Oryza sativa NSHB2 – Anaerobic nitrite reductase NSHB2 [O04985]

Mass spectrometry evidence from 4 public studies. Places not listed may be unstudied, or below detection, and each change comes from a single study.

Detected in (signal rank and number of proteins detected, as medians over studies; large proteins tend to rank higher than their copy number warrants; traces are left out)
- cultured cells  no. 85 of 1900 (1 study)
- seedling  no. 480 of 4200 (1 study)
- leaf  no. 2000 of 7700 (2 studies, 1500 to 2500)
- seed  no. 4000 of 6000 (1 study)

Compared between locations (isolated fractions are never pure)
- seed vs leaf, in Oryza sativa: 4.4x lower (n=3)